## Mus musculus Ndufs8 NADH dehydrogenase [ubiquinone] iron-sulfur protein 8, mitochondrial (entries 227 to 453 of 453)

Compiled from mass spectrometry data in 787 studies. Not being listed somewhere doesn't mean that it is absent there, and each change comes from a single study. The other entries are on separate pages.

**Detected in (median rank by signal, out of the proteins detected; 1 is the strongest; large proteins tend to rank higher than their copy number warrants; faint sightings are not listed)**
  peritoneal exudate cells	rank 2100 of 4700 (1 study)
  preMegE bone marrow progenitors	rank 2000 of 4200 (1 study)
  gastruloids	rank 2100 of 5000 (1 study)
  pre-B cells	rank 1700 of 3100 (1 study)
  late 2-cell embryo	rank 2200 of 5200 (2 studies, 2100 to 2200)
  spinal cord stem cell cultures	rank 2100 of 4900 (1 study)
  1-cell embryo	rank 1500 of 2500 (1 study)
  neocortex	rank 2200 of 5100 (1 study)
  cultured microglia	rank 2600 of 7000 (1 study)
  lymph node fibroblastic reticular cells	rank 1700 of 2800 (1 study)
  2-cell embryo	rank 1500 of 2200 (1 study)
  pulmonary artery smooth muscle cells	rank 1500 of 2200 (1 study)
  full-grown oocytes	rank 1500 of 2200 (1 study)
  spermatogonia	rank 2500 of 5900 (2 studies, 2000 to 2900)
  peritoneal mast cells	rank 2200 of 4700 (1 study)
  bone marrow pro/pre-B cells	rank 2100 of 4200 (1 study)
  embryonic stem cells	rank 2300 of 5200 (21 studies, middle half 1800 to 2700)
  LM3 cells	rank 2500 of 5800 (1 study)
  embryo	rank 2400 of 5400 (2 studies, 2000 to 2800)
  bEnd.3 cells	rank 2400 of 5300 (2 studies, 2200 to 2500)
  embryo head	rank 2800 of 7400 (1 study)
  MII oocytes	rank 2400 of 5200 (2 studies, 2200 to 2500)
  brainstem	rank 1900 of 3300 (1 study)
  midbrain	rank 2400 of 5100 (1 study)
  hepatoma cells	rank 3100 of 8600 (1 study)
  MEF cells	rank 2400 of 5100 (1 study)
  activated CD4+ T cells	rank 2300 of 4800 (1 study)
  bone marrow-derived dendritic cells	rank 1800 of 2900 (2 studies)
  B16 cells	rank 2500 of 5600 (1 study)
  bone marrow monocytes	rank 2200 of 4100 (1 study)
  GT1-7 cells	rank 2100 of 3700 (1 study)
  ML-1 cells	rank 2900 of 7000 (1 study)
  immortalized macrophages	rank 2500 of 4900 (1 study)
  pluripotent stem cells	rank 3000 of 7000 (1 study)
  cytotoxic T cells	rank 2900 of 6600 (5 studies, 2100 to 2900)
  activated splenocytes	rank 2500 of 5000 (1 study)
  Hoxb8-derived neutrophils	rank 2300 of 3900 (1 study)
  preosteoclasts	rank 2800 of 5600 (1 study)
  BMA3.1A7 cells	rank 2800 of 5500 (1 study)
  CGR8 cells	rank 2900 of 6000 (1 study)
  spermatocytes	rank 3200 of 7000 (1 study)
  B cells	rank 3100 of 6800 (2 studies, 1600 to 4700)
  lung tumor	rank 2700 of 5000 (2 studies, 2000 to 3400)
  mesangial cells	rank 2300 of 3500 (1 study)
  hippocampal graft (Homo sapiens with Mus musculus)	rank 3500 of 7600 (1 study)
  T-cell blasts	rank 2600 of 4100 (1 study)
  lung neutrophils	rank 2500 of 3800 (1 study)
  Ba/F3 cells	rank 3000 of 5300 (2 studies, 2900 to 3000)
  MH22a cells	rank 3200 of 6300 (1 study)
  AML cells	rank 3100 of 5600 (1 study)
  blastocyst	rank 2900 of 5100 (2 studies, 2900 to 3000)
  LLC cells	rank 3200 of 5500 (1 study)
  skin fibroblasts	rank 3200 of 5400 (1 study)
  glomerular endothelial cells	rank 2800 of 4000 (1 study)
  liver endothelial cells	rank 2800 of 4100 (1 study)
  head	rank 3400 of 5800 (1 study)
  small cell lung cancer cells	rank 3400 of 5700 (1 study)
  lung fibroblasts	rank 3800 of 7100 (1 study)
  NIH-3T3 cells	rank 3700 of 6800 (1 study)
  B16-F10 cells	rank 4000 of 7400 (1 study)
  MutuDC cells	rank 4400 of 6400 (1 study)
  mammary xenograft tumor (Homo sapiens with Mus musculus)	rank 5600 of 8100 (1 study)

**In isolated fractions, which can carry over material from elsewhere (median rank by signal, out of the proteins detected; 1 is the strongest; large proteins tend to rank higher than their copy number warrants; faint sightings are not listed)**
  prefrontal cortex, synaptic membranes	rank 74 of 3100 (1 study)
  heart, membranes	rank 140 of 3800 (2 studies, 85 to 190)
  cerebellum, synaptic membranes	rank 130 of 3000 (1 study)
  heart, integral membranes	rank 83 of 1100 (1 study)
  hippocampus, synaptic membranes	rank 140 of 2900 (1 study)
  cerebral cortex, synaptosomes	rank 240 of 8100 (1 study)
  kidney tubular epithelial cells, mitochondria	rank 110 of 1400 (1 study)
  skeletal muscle, soluble fraction	rank 180 of 3100 (1 study)
  heart, mitochondria	rank 110 of 990 (14 studies, middle half 88 to 120)
  skeletal muscle, mitochondria	rank 110 of 800 (2 studies, 110 to 120)
  prostate dorsolateral lobe, extracellular matrix	rank 150 of 1200 (1 study)
  brown adipose tissue, mitochondria	rank 150 of 1100 (6 studies, 130 to 370)
  brain, mitochondria	rank 220 of 2400 (3 studies, 92 to 250)
  hippocampus, synaptosomes	rank 260 of 3100 (5 studies, 190 to 580)
  striatum, synaptosomes	rank 430 of 7800 (1 study)
  hippocampus, P2 membrane fraction	rank 290 of 2900 (1 study)
  kidney, mitochondria	rank 210 of 1600 (1 study)
  spinal cord, insoluble fraction	rank 330 of 3800 (1 study)
  skeletal muscle, insoluble fraction	rank 240 of 1800 (1 study)
  striatum, synaptic membranes	rank 300 of 2700 (2 studies, 260 to 340)
  brain microvessels, microvascular fragments	rank 570 of 9100 (1 study)
  skeletal muscle, integral membranes	rank 200 of 1100 (1 study)
  bone marrow, membranes	rank 600 of 8500 (1 study)
  C2C12 cells, nucleus	rank 520 of 5800 (1 study)
  kidney, integral membranes	rank 280 of 1700 (1 study)
  brain, peptide fraction (molecular weight cut-off filtrate)	rank 180 of 630 (1 study)
  synaptosomes	rank 400 of 3000 (1 study)
  liver, mitochondria	rank 340 of 2000 (4 studies, 280 to 770)
  brown adipocytes, mitochondria	rank 440 of 3200 (1 study)
  GT1-7 cells, mitochondria	rank 500 of 3400 (1 study)
  brain and spinal cord, myelin	rank 570 of 4400 (1 study)
  neocortex, polysomes	rank 380 of 2000 (1 study)
  retina photoreceptor segments, photoreceptor segments	rank 480 of 3000 (1 study)
  forebrain, integral membranes	rank 390 of 1900 (1 study)
  cerebral cortex, synaptic membranes	rank 300 of 1100 (1 study)
  brain, myelin	rank 290 of 1000 (1 study)
  kidney, nuclear extract	rank 780 of 7200 (1 study)
  cortical neuron soma, soma	rank 700 of 5800 (1 study)
  striatum, synaptic mitochondria	rank 310 of 1000 (1 study)
  spleen, integral membranes	rank 480 of 2200 (1 study)
  liver, membranes	rank 610 of 3500 (1 study)
  intestine, integral membranes	rank 470 of 1900 (1 study)
  primary hepatocytes, insoluble fraction	rank 510 of 2200 (1 study)
  liver, cytoplasm	rank 900 of 6600 (1 study)
  cerebral cortex, synaptoneurosomes	rank 1000 of 8600 (1 study)
  gastrocnemius muscle, soluble fraction	rank 750 of 4300 (1 study)
  kidney, extracted fraction	rank 550 of 2300 (1 study)
  retina, membranes	rank 760 of 4200 (1 study)
  GT1-7 cells, light organelle pellet	rank 700 of 3500 (1 study)
  brain, membranes	rank 770 of 3900 (3 studies, 240 to 970)
  striatum synaptosomes, synaptosomes	rank 620 of 2500 (1 study)
  brain, synaptoneurosomes	rank 900 of 4300 (1 study)
  hippocampus, FACS-sorted mossy fiber synaptosomes	rank 700 of 2400 (1 study)
  cerebral cortex, cytosol	rank 1300 of 8200 (1 study)
  frontal cortex, synaptosomes	rank 800 of 3000 (1 study)
  C2C12 cells, cytoplasm	rank 1200 of 6900 (1 study)
  intestinal organoids, mitochondria	rank 780 of 2700 (1 study)
  inferior colliculus, synaptosome-enriched P2 fraction	rank 1100 of 4700 (1 study)
  hepatic stellate cells, membranes	rank 1100 of 3900 (1 study)
  mesothelial cells, membranes	rank 1400 of 6000 (1 study)
  liver, nuclear extract	rank 1400 of 6500 (1 study)
  stem cells, chromatin	rank 1200 of 4300 (1 study)
  cortical neuron neurites, neurites	rank 1300 of 4500 (1 study)
  small intestinal epithelial cells, membranes	rank 1600 of 6400 (1 study)
  gonadal white adipocytes, culture medium	rank 1700 of 6900 (1 study)
  lung, nuclear extract	rank 2000 of 7400 (1 study)

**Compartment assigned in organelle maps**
  mitochondrion	cortical neurons, kidney, liver, tibialis anterior muscle, E14TG2a cells

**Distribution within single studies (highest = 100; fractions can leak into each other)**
  right ventricle 100, left ventricle 54, right atrium 27, left atrium 24
  heart 100, cerebellum 70, kidney 64, telencephalon 61, down to lung 32
  kidney 100, brain 86, liver 39
  kidney 100, lung 9, spleen 4, thymus 3
  BV-2 cells 100, microglia 52, cultured microglia 36
  kidney 100, brain 65, liver 54
  heart 100, skeletal muscle 35, kidney 26, brain 19, down to spleen 2
  dorsal spinal cord 100, dorsal root ganglion 43, sciatic nerve 33, paw skin 18
  fractions of 4T1 cells: blebbisomes 100, motile vesicles 99, 2800 g pellet 59, large extracellular vesicles 17

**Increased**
  brain of C57BL/6J mice | 4 weeks vs 1 week of age | 2.6-fold (n=9)
  brown adipose tissue of mice | 12 weeks high-fat diet vs chow diet, in wild type | 1.4-fold (n=4)
  C2C12 mouse myoblast cells | Zbed6 knockout vs wild type | 1.9-fold
  cerebellar synaptosomes of postnatal day 14 mice | Cstb knockout vs wild type | 1.9-fold (n=5)
  mouse embryonic fibroblasts and early iPSC colonies during reprogramming with Yamanaka factors | CYLD-deficient vs wild-type, day 3 of reprogramming | 2.3-fold (n=3)
  mouse embryonic fibroblasts and early iPSC colonies during reprogramming with Yamanaka factors | CYLD-deficient vs wild-type, day 4 of reprogramming | 1.8-fold (n=3)
  immortalized mouse embryonic fibroblasts | Lonp1 siRNA knockdown (48 h) vs non-targeting siRNA | 3.7-fold (n=3)
  immortalized mouse embryonic fibroblasts | Clpp knockout plus Lonp1 knockdown vs control | 3.4-fold (n=3)
  immortalized mouse embryonic fibroblasts | Lonp1 siRNA knockdown vs non-targeting siRNA, both in Clpp knockout cells | 3.7-fold (n=3)
  mouse CCE embryonic stem cells | catalytic-mutant LSD1 (A540E/K662A) rescue vs Lsd1 knockout | 1.3-fold (n=4)
  mini-gut organoids grown from mouse Lgr5+ intestinal stem cells in Matrigel | differentiated enterocyte-like state (Wnt inhibition with IWP-2) vs crypt-like state (Wnt stimulation with CHIR99021) | 1.6-fold (n=3)
  mini-gut organoids grown in Matrigel from mouse Lgr5+ intestinal stem cells | differentiated (Wnt inhibition, IWP-2) vs crypt-like (Wnt stimulation, CHIR99021) | 1.6-fold (n=3)
  kidney of C57BL/6J mice | 4 weeks vs 1 week of age | 3.1-fold (n=10)
  leukemia stem cell-enriched GFP+Kit+ bone marrow cells from mice transplanted with LSK cells transduced with an oncogene | AML1-ETO-driven vs MLL-AF9-driven leukemia | 2.2-fold (n=4)
  liver of C57BL/6J mice | 4 weeks vs 1 week of age | 1.5-fold (n=10)
  neocortex lysate of CD-1 mice | E15.5 vs E14 | 1.6-fold (n=3)
  sorted male germ cells from mouse testis | early pachytene vs zygotene spermatocytes | 2.1-fold (n=3)
  subcutaneous white adipose tissue of male C57BL/6J mice | cold (5 °C) vs thermoneutral (30 °C), 3 weeks | 4.7-fold (n=5)
  superior mesenteric artery of 14-week-old mice | smooth muscle-specific LRP1 knockout vs wild type | 2.3-fold (n=4)
  triceps muscle of mice | exercise training vs sedentary | 1.8-fold (n=5)

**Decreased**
  B cells purified from lymph nodes of adult C57BL/6 mice | anti-CD40 + IL-4 (40 h) vs naive | 1.6-fold (n=3)
  B cells purified from lymph nodes of adult C57BL/6 mice | anti-IgM + IL-4 (40 h) vs naive | 1.7-fold (n=3)
  brown adipose tissue of adult mice | germline Ucp1 knockout vs wild type | 1.9-fold (n=8)
  C2C12 mouse myotubes | sorafenib vs DMSO | 2.4-fold (n=3)
  cerebellum of adult mice | insulin glargine vs vehicle, in Atm knockout | 2.5-fold (n=3)
  decellularized extracellular matrix of colon from mice | DSS colitis day 10 vs healthy | 3.5-fold (n=5)
  EpCAM+ colonic epithelial cells sorted from distal colon of C57BL/6 mice | wild-type C. rodentium-attached cells (6 dpi) vs uninfected | 1.5-fold (n=3)
  EpCAM+ colonic epithelial cells sorted from distal colon of C57BL/6 mice | CRM12 C. rodentium-attached cells (6 dpi) vs uninfected | 1.4-fold (n=3)
  in vitro activated cytotoxic T lymphocytes from mouse, maintained in IL-2 | Usp30 knockout vs wild type, IL-2 maintained | 2.6-fold (n=4)
  in vitro activated cytotoxic T lymphocytes from mouse, maintained in IL-2 | Usp30 knockout vs wild type, both restimulated with anti-CD3 for 4.5 h | 2.5-fold (n=4)
  in vitro activated cytotoxic T lymphocytes from mouse, maintained in IL-2 | Usp30 knockout vs wild type, both restimulated with anti-CD3 for 4.5 h plus cycloheximide | 4.8-fold (n=4)
  in vitro activated cytotoxic T lymphocytes from mouse, maintained in IL-2 | cycloheximide vs none, during 4.5 h anti-CD3 restimulation, Usp30 knockout | 2.3-fold (n=4)
  mouse embryonic fibroblasts and early iPSC colonies during reprogramming with Yamanaka factors | day 3 vs day 0 of reprogramming, wild-type | 1.9-fold (n=3)
  ribosome-associated proteins enriched by RAPIDASH from mouse E14 embryonic stem cells vs ribosome-containing sucrose cushion pellet from mouse E14 embryonic stem cells | RAPIDASH eluate vs sucrose cushion pellet | 2.8-fold (n=3)
  mouse embryonic stem cell-derived gastruloids | 48 h vs 0 h | 1.6-fold (n=3)
  hearts of 26-day-old Bud23 fl/fl mice | Bud23 knockout (Mck-Cre) vs Cre-negative littermate control | 1.6-fold (n=3)
  ultrapure mitochondria isolated from hearts of 11-week-old mice | Ssbp1 knockout vs control | 3-fold (n=5)
  ultrapure mitochondria isolated from hearts of 17-week-old mice | Ssbp1 knockout vs control | 5.4-fold (n=5)
  heart tissue of mice | heterozygous Chchd10 mutant knock-in vs wild type | 2.2-fold (n=4)
  Percoll-purified mitochondria from hearts of mice | Polrmt knockout vs control | 4.1-fold (n=9)
  Percoll-purified mitochondria from hearts of mice | Tfam knockout vs control | 5.9-fold (n=2)
  Percoll-purified mitochondria from hearts of mice | Mterf4 knockout vs control | 7.4-fold (n=4)
  Percoll-purified mitochondria from hearts of mice | Lrpprc knockout vs control | 2.5-fold (n=3); this study has 2 more such comparisons
  Percoll-purified heart mitochondria of 12-week-old C57BL/6N mice | Slirp knockout vs wild type | 1.6-fold (n=5)
  heart tissue of mice | Barth syndrome model vs wild type, both given solvent | 2.5-fold (n=3)
  NP-40 soluble fraction of left ventricles of 14-17 week old mice | Rbm20 P635L knock-in vs wild type | 1.3-fold (n=6)
  NP-40 soluble fraction of left ventricles of 14-17 week old mice | Rbm20 R636Q knock-in vs wild type | 1.5-fold (n=6)
  left ventricular heart tissue of mice with cardiomyocyte-selective Rhot1/2 deletion or controls | cardiomyocyte Rhot1/2 knockout vs control, at 4 weeks of age | 1.7-fold (n=6)
  neutrophils differentiated from mouse Hoxb8 cells for 4 days vs mouse Hoxb8 cell-derived progenitors, before differentiation | day 4 neutrophils vs day 0 progenitors, control cells | 1.5-fold (n=3)
  immortalized adult-derived mouse microglial (IMG) cells | LPS (24 h) vs untreated, in wild type cells | 1.7-fold (n=3)
  immortalized adult-derived mouse microglial (IMG) cells | LPS (24 h) vs untreated, in Kdm5b knockout cells | 1.6-fold (n=3)
  kidney of adult mice | unilateral ureteral obstruction vs sham operation | 3.9-fold (n=5)
  liver of male C57BL/6 mice | CCl4 vs olive oil control | 1.3-fold (n=3)
  liver tissue of adult male C57BL/6N mice on a chow diet | IMT vs vehicle, both on a chow diet | 1.8-fold (n=3)
  liver tissue of adult male C57BL/6N mice on a high-fat diet | IMT vs vehicle, both on a high-fat diet | 1.9-fold (n=3)
  ultrapure mitochondria isolated from liver of adult male C57BL/6N mice on a chow diet | IMT vs vehicle, both on a chow diet | 2-fold (n=3)
  ultrapure mitochondria isolated from liver of adult male C57BL/6N mice on a high-fat diet | IMT vs vehicle, both on a high-fat diet | 2.2-fold (n=3)
  liver of mice | advanced NASH (fibrotic) vs normal | 1.6-fold (n=8)
  cytoplasmic fraction of livers from 3-month-old C57BL/6 mice | hepatocyte-specific Atg7 knockout vs control | 1.7-fold
  mouse macrophages in culture | Neisseria OMVs (50 µg/mL, 24 h) vs PBS | 2-fold (n=3)
  MutuDC dendritic cell line from mouse | CpG vs mock | 1.7-fold (n=3)
  right ventricle of mice | Pkp2 conditional knockout vs control | 2-fold (n=5)
  skeletal muscle of C57BL/6N mice | CAG-TFAM overexpression vs control | 4.2-fold (n=4)
  laser-microdissected type I fibers of soleus and tibialis anterior muscle from mice | homozygous R349P desmin knock-in vs wild type, type I fibers | 3-fold (n=3)
  laser-microdissected type IIa fibers of soleus and tibialis anterior muscle from mice | homozygous R349P desmin knock-in vs wild type, type IIa fibers | 3-fold (n=3)
  striatum of 30-week-old male mice | PolgA mtDNA mutator vs wild type, both sedentary | 1.3-fold (n=4)
  visceral white adipose tissue of adult male C57BL/6 mice | high-fat diet vs control diet | 1.6-fold (n=6)

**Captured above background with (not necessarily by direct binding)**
  streptavidin pull-downs of biotin-tetrazine clicked proteins from mouse DC2.4 dendritic cells | 10 µM sterculic acid vs vehicle, no LPS | 7-fold (n=3)
  antibody-guided proximity-labeling pull-downs from mouse RAW264.7 macrophage cells | SSBP1 antibody vs PABPC1 antibody | 3-fold (n=3)

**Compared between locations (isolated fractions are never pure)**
  extracellular vesicles from mouse 4T1 breast cancer cells | MoVes vs large EVs | 5-fold higher (n=3)
  Mus musculus | GFP-positive interneurons vs GFP-negative cells, both from sham mice | 1.5-fold lower (n=6)
  Mus musculus | GFP-positive interneurons vs GFP-negative cells, both sham | 1.8-fold lower (n=6)
  Mus musculus | dorsal spinal cord vs dorsal root ganglia | 2.3-fold higher (n=6)
  Mus musculus | heart vs skeletal muscle | 1.6-fold higher (n=4)
  Mus musculus | kidney vs brain | 1.5-fold higher (n=2)
  Mus musculus nuclear extract | kidney vs liver, ZT4 | 2.1-fold higher (n=3)
  Mus musculus nuclear extract | kidney vs liver, ZT7 | 6-fold higher (n=3)
  heart tissue of mice | left atrium vs left ventricle | 2.3-fold lower (n=3)
  Mus musculus | liver vs brain | 2.2-fold lower (n=2)
  Mus musculus | lung vs kidney | 11-fold lower (n=3)
  Mus musculus nuclear extract | lung vs liver, ZT7 | 3.1-fold higher (n=3)
  Mus musculus | pDC vs cDC2 | 4.1-fold higher (n=4)
  Mus musculus | outer nuclear layer vs photoreceptor segments, in control mice | 7.2-fold lower (n=6)
  heart tissue of mice | right atrium vs right ventricle | 3.7-fold lower (n=3)
  myosin-heavy-chain-immunolabeled, laser-microdissected skeletal muscle fibers from soleus and tibialis anterior of wild-type mice | type IIx vs type IIb fibers | 1.5-fold higher (n=13)
  Mus musculus | epithelial cell-enriched fraction vs whole jejunum tissue | 1.6-fold higher (n=9)
  Mus musculus T-cell blasts | exosomes vs parental cell lysate | 4.2-fold higher (n=3)
  Mus musculus | thymus vs spleen | 1.5-fold lower (n=3)

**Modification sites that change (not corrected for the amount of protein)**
  S108 phosphorylation (Q8K3J1): liver of mice | long-acting glucagon analogue vs vehicle, chow diet | 2.4-fold higher (n=4)